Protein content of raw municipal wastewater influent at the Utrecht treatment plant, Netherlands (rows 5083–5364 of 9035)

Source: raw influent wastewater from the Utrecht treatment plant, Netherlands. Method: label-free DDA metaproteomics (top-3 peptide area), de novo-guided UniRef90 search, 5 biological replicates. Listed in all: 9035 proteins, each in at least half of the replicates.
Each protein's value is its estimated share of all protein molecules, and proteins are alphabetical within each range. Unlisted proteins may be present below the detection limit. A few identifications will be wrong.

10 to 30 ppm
- A0A096KNY7 – Aminoglycoside phosphotransferase domain-containing protein
- A0A0A3WZC6 – 1-(5-phosphoribosyl)-5-[(5-phosphoribosylamino)methylideneamino] imidazole-4-carboxamide isomerase
- A0A0D0QP07 – Large ribosomal subunit protein uL1
- A0A0M4GTQ5 – Pilus assembly protein FilA
- A0A0X8GPK2 – DNA-directed RNA polymerase subunit beta'
- A0A142YHG9 – Glutamine synthetase
- A0A143YJW7 – Phosphotransferase system eiib cysteine phosphorylation site
- A0A143Z8N9 – Phosphate acetyltransferase
- A0A1C5XJ50 – Flagellin
- A0A1C6BSD3 – Endoglucanase SS
- A0A1C6CI82 – Enolase
- A0A1C6DIF5 – F5/8 type C domain
- A0A1G9KP94 – Large ribosomal subunit protein uL2
- A0A1H2RNG1 – Large ribosomal subunit protein uL1
- A0A1H6SEP6 – Large ribosomal subunit protein uL1
- A0A1J5C2A3 – Elongation factor Tu
- A0A1S6LR26 – Chaperonin 60kDa
- A0A1Y0N3A4 – oxoglutarate dehydrogenase (succinyl-transferring)
- A0A1Y3C6E8 – Protein-export protein SecB
- A0A1Y4DGC4 – Uncharacterized protein
- A0A1Y4HVM1 – Bifunctional purine biosynthesis protein PurH
- A0A1Y5DTS6 – succinate dehydrogenase
- A0A241V9E5 – DNA gyrase subunit A
- A0A2G2G9C7 – Argininosuccinate synthase
- A0A2G6R6L8 – Small ribosomal subunit protein uS3
- A0A2J8B9H0 – aspartate-semialdehyde dehydrogenase
- A0A2N0USE4 – Aldehyde-alcohol dehydrogenase
- A0A2N8NGD0 – 3-hydroxyacyl-[acyl-carrier-protein] dehydratase
- A0A2R9B823 – Voltage-dependent anion-selective channel protein 1 from Pan paniscus
- A0A352RNT8 – SLH domain-containing protein
- A0A353RES2 – Formate--tetrahydrofolate ligase
- A0A356I9Y9 – PTS fructose transporter subunit IIC
- A0A357AMJ0 – Elongation factor G
- A0A357ARR9 – Elongation factor Tu
- A0A357TKE1 – Bacterial repeat domain-containing protein
- A0A366MK12 – Flagellar hook protein FlgE
- A0A3B7PQZ4 – DNA gyrase subunit A
- A0A3C1WU74 – Flagellin
- A0A3D2AGU1 – Bacterial repeat domain-containing protein
- A0A3D3ZZL9 – Molecular chaperone DnaK
- A0A3L9MGD3 – Dihydrolipoyllysine-residue succinyltransferase component of 2-oxoglutarate dehydrogenase complex
- A0A4Q0ZWR9 – malate dehydrogenase (quinone)
- A0A4Q1A6C5 – Cysteine synthase
- A0A522FZX1 – Large ribosomal subunit protein uL1
- A0A5A9ZE30 – Porin
- A0A5C6HNA0 – Bifunctional purine biosynthesis protein PurH
- A0A6S6XJZ4 – Acetyl-CoA acetyltransferase
- A0A7L8V261 – HU family DNA-binding protein
- A0A7X6ZUX8 – Elongation factor Tu
- A0A7Y0BIM4 – DUF4331 domain-containing protein
- A0A7Y2LC83 – Porin Omp33-36
- A0A7Y4YDS7 – Glyceraldehyde-3-phosphate dehydrogenase
- A0A8C2QXU9 – Voltage-dependent anion-selective channel protein 1 from Capra hircus
- A0A916MNV5 – Elongation factor Tu
- A0A919YYR0 – BIG2 domain-containing protein
- A0A927V1S7 – Ketol-acid reductoisomerase (NADP(+))
- A0A927V9H0 – Large ribosomal subunit protein uL1
- A0A927VAG8 – Elongation factor G
- A0A928N2R6 – Elongation factor Tu
- A0A928RL66 – Glyceraldehyde-3-phosphate dehydrogenase
- A0A940AL91 – Large ribosomal subunit protein uL1
- A0A940UQ35 – Elongation factor Tu
- A0A941V4X5 – Chaperonin GroEL
- A0A943UU08 – Uncharacterized protein
- A0A953K3B1 – Glyceraldehyde-3-phosphate dehydrogenase
- A0A959QTU3 – Glyceraldehyde-3-phosphate dehydrogenase
- A0A9D5L955 – ATP-dependent Clp protease proteolytic subunit
- A0A9D9VNA9 – Bifunctional purine biosynthesis protein PurH
- A0A9E0B3Q7 – Porin
- A0A9E0NWX3 – BMP family ABC transporter substrate-binding protein
- A0A9E0QCP0 – Tetratricopeptide repeat protein
- A0AA51HAA3 – Glutamate dehydrogenase
- A7IZH5 – Flagellin from Roseburia intestinalis
- A7V019 – DUF4988 domain-containing protein
- AC731_004610 – Acyl-CoA dehydrogenase from Thauera humireducens
- aceE – Pyruvate dehydrogenase E1 component from Aeromonas salmonicida
- acnB – Aconitate hydratase B from Vibrio palustris
- acpP – Acyl carrier protein from Parabacteroides goldsteinii
- ahpC – Alkyl hydroperoxide reductase C from Zoogloea dura
- als – Acetolactate synthase large subunit from Arcobacter ellisii
- argG – Argininosuccinate synthase from Variovorax paradoxus
- argG – Argininosuccinate synthase from Laribacter hongkongensis
- aspC – Aminotransferase from Acinetobacter baylyi
- ASUIS_2335 – Campylo_MOMP domain-containing protein from Arcobacter suis
- AV274_6495 – Cysteine proteinase from Blastocystis sp. subtype 1
- AVENP_0532 – PQQ-dependent dehydrogenase methanol/ethanol family from Arcobacter venerupis
- B0174_10250 – Glutamate synthase large subunit from Arcobacter caeni
- BHF72_0449 – Ferritin from Cloacibacterium normanense
- BHV66_07325 – DUF5689 domain-containing protein from Alistipes putredinis
- C3729_00310 – Lipoprotein from Cloacibacterium normanense
- C3729_08535 – DUF5116 domain-containing protein from Cloacibacterium normanense
- CAP51_14900 – Dihydrolipoyl dehydrogenase from Acinetobacter populi
- CIK91_09670 – Membrane protein from Segatella bryantii
- CJ673_08940 – TerB family tellurite resistance protein from Aliarcobacter cryaerophilus
- CK5_22290 – Carbohydrate ABC transporter substrate-binding protein CUT1 family (TC 3.A.1.1.-) from Blautia obeum
- CL2_10550 – Acyl-CoA dehydrogenase from Anaerostipes hadrus
- clpB – Chaperone protein ClpB from Moraxella caviae
- Cphy_3925 – Aldehyde-alcohol dehydrogenase from Lachnoclostridium phytofermentans
- cpn60 – Cpn60 from Variovorax sp. A90
- cysK – Cysteine synthase from Ottowia oryzae
- DFR36_10993 – Cell surface protein from Melaminivora alkalimesophila
- DFR44_102134 – nitrate reductase (quinone) from Hydromonas duriensis
- dhaT_2 – Alcohol dehydrogenase from Acinetobacter baumannii
- DI616_09455 – Porin family protein from Paracoccus denitrificans
- dnaK – Chaperone protein DnaK from Ruminococcus bovis
- dnaN – Beta sliding clamp from Cloacibacterium normanense
- DW028_06050 – Flagellin from Agathobacter rectalis
- eno – Enolase from Streptobacillus moniliformis
- EUBREC_0527 – DNA-binding protein HU from Agathobacter rectalis
- F7D25_08005 – RagB/SusD family nutrient uptake outer membrane protein from Segatella copri
- F7V2C2 – NADH peroxidase
- F7V8L7 – Phosphoribosylamine--glycine ligase
- fumB – Fumarate hydratase class I from Prevotella pallens
- fusA – Elongation factor G from Atopostipes suicloacalis
- fusA – Elongation factor G from Zeimonas arvi
- FYJ33_10480 – GTP-binding protein from Inconstantimicrobium porci
- G1C95_2143 – ABC transporter substrate-binding protein from Bifidobacterium oedipodis
- G2HS60 – TRAP transporter solute receptor
- G9Q37_08200 – Branched-chain amino acid ABC transporter substrate-binding protein from Hydrogenophaga crocea
- glcB – Malate synthase G from Lampropedia cohaerens
- gltB – Glutamate synthase large subunit from Malaciobacter pacificus
- groEL – Chaperonin GroEL from Ralstonia nicotianae
- Gsp-1 – Grain softness protein from Triticum urartu
- gyrA – DNA gyrase subunit A from Acinetobacter stercoris
- hag_1 – Flagellin from Roseburia faecis
- hisA – 1-(5-phosphoribosyl)-5-[(5-phosphoribosylamino)methylideneamino] imidazole-4-carboxamide isomerase from Acinetobacter apis
- HMPREF0080_01830 – Glyceraldehyde-3-phosphate dehydrogenase from Anaeroglobus geminatus
- HMPREF9452_01707 – NIF system FeS cluster assembly NifU N-terminal domain-containing protein from Collinsella tanakaei
- HMPREF9453_02151 – SLH domain-containing protein from Dialister succinatiphilus
- HUK68_08545 – oxoglutarate dehydrogenase (succinyl-transferring) from Comamonas antarctica
- J1777_13925 – Catalase from Comamonas denitrificans
- JEQ12_011724 – Deleted in malignant brain tumors 1 protein from Ovis aries
- L292_1739 – Trimeric autotransporter adhesin YadA-like C-terminal membrane anchor domain-containing protein from Acinetobacter junii
- lamB – Maltoporin from Citrobacter freundii
- ldh – L-lactate dehydrogenase from Streptococcus suis
- LOC110415043 – Lipoxygenase from Herrania umbratica
- lpp – Major outer membrane lipoprotein Lpp from Escherichia coli
- lpxC – Multifunctional fusion protein from Tannerella sp. oral taxon BU063 isolate Cell 1/3
- mdh – Malate dehydrogenase from Zunongwangia profunda
- MG293_008385 – Non-selective voltage-gated ion channel VDAC1 from Ovis ammon
- MG293_019322 – Scavenger receptor cysteine-rich domain-containing protein DMBT1 from Ovis ammon
- mmdA – Methylmalonyl-CoA decarboxylase subunit alpha from Veillonella parvula
- N1ZNS7 – Small ribosomal subunit protein uS2
- nosZ – Sec-dependent nitrous-oxide reductase from Denitromonas halophila
- odhB – Dihydrolipoyllysine-residue succinyltransferase component of 2-oxoglutarate dehydrogenase complex from Acinetobacter soli
- ompD – Porin from Citrobacter freundii
- oprD_5 – Porin D from Pseudomonas fluorescens
- oprF_2 – Outer membrane porin F from Kaistella antarctica
- P253_00649 – Alcohol dehydrogenase iron-type/glycerol dehydrogenase GldA domain-containing protein from Acinetobacter indicus
- pta – Phosphate acetyltransferase from Malaciobacter pacificus
- purH – Bifunctional purine biosynthesis protein PurH from Phocaeicola vulgatus
- purH – Bifunctional purine biosynthesis protein PurH from Bacteroides oleiciplenus
- purL – Phosphoribosylformylglycinamidine synthase from Segatella copri
- pyk – Pyruvate kinase from Arcobacter ellisii
- R5AKG0 – Electron transfer flavoprotein alpha/beta-subunit N-terminal domain-containing protein
- R5KD75 – Small ribosomal subunit protein uS8
- R6AUJ4 – S-layer protein
- R6DH40 – Rubrerythrin
- R7CXF3 – Bifunctional purine biosynthesis protein PurH
- R7JGQ1 – DUF5689 domain-containing protein
- R7JK41 – Solute-binding protein family 5 domain-containing protein
- R9JXY3 – Large ribosomal subunit protein uL1
- R9KZL1 – Glyceraldehyde-3-phosphate dehydrogenase
- RJG51_08505 – Fumarate hydratase class I from Arcobacter sp. AZ-2023
- RJG54_01535 – Fumarate hydratase class I from Arcobacter sp. AZ-2023
- RJG58_03010 – Fumarate hydratase class I from Arcobacter sp. AZ-2023
- RMQ66_07460 – Fumarate hydratase class I from Arcobacter sp. AZ-2023
- RMQ68_10385 – Flagellin from Arcobacter sp. AZ-2023
- rplA – Large ribosomal subunit protein uL1 from Lachnotalea glycerini
- rplA – Large ribosomal subunit protein uL1 from Aequorivita sublithincola
- rplD – Large ribosomal subunit protein uL4 from Alkanindiges hydrocarboniclasticus
- rpoB – DNA-directed RNA polymerase subunit beta from Thiopseudomonas alkaliphila
- rpoB – DNA-directed RNA polymerase subunit beta from Verminephrobacter eiseniae
- rpsB – Small ribosomal subunit protein uS2 from Bifidobacterium callitrichos
- rpsE – Small ribosomal subunit protein uS5 from Roseburia faecis
- rpsE – Small ribosomal subunit protein uS5 from Cloacibacterium normanense
- rpsR – Small ribosomal subunit protein bS18 from Elizabethkingia meningoseptica
- SAMN02745977_02414 – Glyceraldehyde-3-phosphate dehydrogenase from Brachymonas denitrificans
- SAMN02746066_00496 – Formate acetyltransferase from Anaerosporobacter mobilis
- SAMN04489707_101239 – oxoglutarate dehydrogenase (succinyl-transferring) from Paenacidovorax caeni
- SAMN05216375_10813 – Phosphotransferase system eiib cysteine phosphorylation site from Trichococcus ilyis
- SAMN05444148_2502 – Isocitrase from Winogradskyella jejuensis
- SERPING1 – Serpin family G member 1 from Pan paniscus
- SERPING1 – Plasma protease C1 inhibitor from Homo sapiens
- sucA – oxoglutarate dehydrogenase (succinyl-transferring) from Hylemonella gracilis
- sufC – Fe-S cluster assembly ATPase SufC from Aliarcobacter cryaerophilus
- tig – Trigger factor from Trichococcus ilyis
- tpiA – Triosephosphate isomerase from Prevotella pallens
- tuf – Elongation factor Tu from Shouchella lonarensis
- UniRef100_UPI00046A3F03 – succinate dehydrogenase/fumarate reductase iron-sulfur subunit
- UniRef100_UPI00057B7168 – porin
- UniRef100_UPI00082690B6 – type I glutamate--ammonia ligase
- UniRef100_UPI000D3E02E0 – chaperonin GroEL
- UniRef100_UPI00112F7465 – flagellin
- UniRef100_UPI0011DF66BB – fumarate hydratase
- UniRef100_UPI001CC3D033 – porin
- UniRef100_UPI0021B4F2C0 – major outer membrane protein
- UniRef100_UPI0021B68D8A – flagellin
- UniRef100_UPI0021B69CBA – flagellin
- UniRef100_UPI0025953129 – hypothetical protein
- UniRef100_UPI002B4A03D8 – porin
- UniRef90_UPI0004245CA4 – DNA-directed RNA polymerase subunit beta'
- UniRef90_UPI00042485B9 – type I glyceraldehyde-3-phosphate dehydrogenase
- UniRef90_UPI000480FC2F – cysteine synthase A
- UniRef90_UPI00056A7734 – NADP-dependent malic enzyme
- UniRef90_UPI00057C7CFE – 1-(5-phosphoribosyl)-5-[(5- phosphoribosylamino)methylideneamino]imidazole-4- carboxamide isomerase
- UniRef90_UPI0005DAA5A3 – GTP-binding protein
- UniRef90_UPI00068064F5 – 2-oxoglutarate dehydrogenase E1 component
- UniRef90_UPI000D2FBF2A – trimeric porin PorB
- UniRef90_UPI000D3D029B – DEAD/DEAH box helicase
- UniRef90_UPI000D3E02E0 – chaperonin GroEL
- UniRef90_UPI000DD40D5F – heat resistance protein YfdX1
- UniRef90_UPI000EAF8E87 – porin
- UniRef90_UPI000F91285A – maltoporin LamB
- UniRef90_UPI00106FC96C – TAT-dependent nitrous-oxide reductase
- UniRef90_UPI0010CAFE0E – maltoporin LamB
- UniRef90_UPI00125F9815 – ribose 5-phosphate isomerase B
- UniRef90_UPI00136D0172 – chaperonin GroEL
- UniRef90_UPI001374708D – Genetically encoded calcium indicator NCaMP7 based on mNeonGreen fluorescent protein
- UniRef90_UPI00156E1753 – hypothetical protein
- UniRef90_UPI00164C1E9B – hypothetical protein
- UniRef90_UPI001783D8A2 – pilin
- UniRef90_UPI0017C7CA54 – maltoporin LamB
- UniRef90_UPI001898EB2E – Ig-like domain-containing protein
- UniRef90_UPI0018E05C64 – FAD-dependent oxidoreductase
- UniRef90_UPI0019195679 – porin
- UniRef90_UPI00196BAD7E – outer membrane protein assembly factor BamA
- UniRef90_UPI001BCC3288 – VCBS domain-containing protein
- UniRef90_UPI001BDA7551 – 2-oxoglutarate dehydrogenase E1 component
- UniRef90_UPI001C2DFD4A – deleted in malignant brain tumors 1 protein isoform X2
- UniRef90_UPI001C2E1935 – deleted in malignant brain tumors 1 protein isoform X43
- UniRef90_UPI001C2E1FE8 – deleted in malignant brain tumors 1 protein isoform X47
- UniRef90_UPI001C2E6B96 – deleted in malignant brain tumors 1 protein isoform X48
- UniRef90_UPI001C2EA359 – deleted in malignant brain tumors 1 protein isoform X17
- UniRef90_UPI001C2ED164 – deleted in malignant brain tumors 1 protein isoform X41
- UniRef90_UPI001C2F01D2 – deleted in malignant brain tumors 1 protein isoform X42
- UniRef90_UPI001C483E04 – hypothetical protein
- UniRef90_UPI001CA62644 – NADP-specific glutamate dehydrogenase
- UniRef90_UPI001CC55FC9 – porin
- UniRef90_UPI001E43AD2E – isocitrate lyase
- UniRef90_UPI001EEF2316 – phosphoenolpyruvate-utilizing N-terminal domain-containing protein
- UniRef90_UPI001FAB095F – ABC transporter substrate-binding protein
- UniRef90_UPI002023F8EB – molecular chaperone DnaK
- UniRef90_UPI0020C67425 – pyruvate kinase
- UniRef90_UPI0020CFAE70 – SusC/RagA family TonB-linked outer membrane protein
- UniRef90_UPI0021B4F2C0 – major outer membrane protein
- UniRef90_UPI0022C5427F – OmpA family protein
- UniRef90_UPI00232D8357 – type I glyceraldehyde-3-phosphate dehydrogenase
- UniRef90_UPI002362E98C – iron-containing alcohol dehydrogenase
- UniRef90_UPI00237E45C3 – alkyl sulfatase dimerization domain-containing protein
- UniRef90_UPI0023E8F5A0 – apolipoprotein D isoform X1
- UniRef90_UPI0023F06466 – DUF5689 domain-containing protein
- UniRef90_UPI00242FF001 – DUF5689 domain-containing protein
- UniRef90_UPI002445AA1E – voltage-dependent anion-selective channel protein 1-like
- UniRef90_UPI0024809E34 – xylose isomerase
- UniRef90_UPI0024848CAB – flagellin
- UniRef90_UPI0024AC93EB – DUF5689 domain-containing protein
- UniRef90_UPI0025B3E992 – TonB-dependent receptor
- UniRef90_UPI002666759F – DUF5689 domain-containing protein
- UniRef90_UPI00267602EC – DUF5689 domain-containing protein
- UniRef90_UPI00272FDB19 – tryptophan synthase subunit beta
- UniRef90_UPI00285A6328 – 2-oxoglutarate dehydrogenase E1 component
- UniRef90_UPI0028A9DDD4 – F0F1 ATP synthase subunit beta
- UniRef90_UPI0028ABC49F – fructose PTS transporter subunit IIA
- UniRef90_UPI002941D8CE – flagellin
- UniRef90_UPI002952633A – deleted in malignant brain tumors 1 protein isoform X8
- UniRef90_UPI0029526353 – deleted in malignant brain tumors 1 protein isoform X36
- UniRef90_UPI0029526423 – deleted in malignant brain tumors 1 protein isoform X31
- UniRef90_UPI0029526512 – deleted in malignant brain tumors 1 protein isoform X33
- UniRef90_UPI002952697D – deleted in malignant brain tumors 1 protein isoform X34
- UniRef90_UPI0029526C29 – deleted in malignant brain tumors 1 protein isoform X18
- UniRef90_UPI0029528090 – deleted in malignant brain tumors 1 protein isoform X7
- UniRef90_UPI0029528137 – deleted in malignant brain tumors 1 protein isoform X35
- UniRef90_UPI002AF6C5CE – hypothetical protein
- UniRef90_UPI002BAE2B66 – amino acid--tRNA ligase-related protein
- UniRef90_UPI002DBB8614 – formate--tetrahydrofolate ligase
- UniRef90_UPI002FCBD1AB – DNA gyrase subunit A
- UniRef90_UPI003079A872 – OmpH family outer membrane protein
- UniRef90_UPI00307E1440 – NADP-specific glutamate dehydrogenase
- UniRef90_UPI00307FBEA2 – NPXTG-anchored protein
- VDAC1 – Voltage-dependent anion-selective channel protein 1 from Ovis aries
- VDAC1 – Non-selective voltage-gated ion channel VDAC1 from Homo sapiens